== Danio rerio rps6 40S ribosomal protein S6 [Q6DHL6] ==

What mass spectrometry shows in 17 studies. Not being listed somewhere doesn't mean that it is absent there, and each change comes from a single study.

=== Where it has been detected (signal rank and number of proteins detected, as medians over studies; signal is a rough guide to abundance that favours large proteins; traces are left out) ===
• PAC2 cells  no. 69 of 6400 (1 study)
• endothelial cells  no. 130 of 2000 (1 study)
• larval trunk  no. 230 of 5700 (1 study)
• liver  no. 170 of 3000 (2 studies, 88 to 250)
• embryo  no. 140 of 1500 (3 studies, 69 to 240)
• larva  no. 160 of 1300 (1 study)
• gut  no. 100 of 480 (1 study)
• sperm  no. 340 of 4700 (1 study)
• testis  no. 330 of 1100 (1 study)
• gastrointestinal tract  no. 430 of 1700 (1 study)
• telencephalon  no. 330 of 700 (1 study)
• ventricle  no. 930 of 5000 (1 study)
• eye  no. 540 of 1700 (2 studies, 310 to 770)
• atrium  no. 1200 of 5300 (1 study)

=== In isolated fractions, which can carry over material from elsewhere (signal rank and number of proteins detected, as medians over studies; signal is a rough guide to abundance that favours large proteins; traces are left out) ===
• lens, cortex  no. 220 of 1600 (1 study)
• lens, nucleus  no. 370 of 1500 (1 study)

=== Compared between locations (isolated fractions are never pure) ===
• lens of adult wild-type AB zebrafish | lens nucleus vs lens cortex | 2.2× lower (n=3)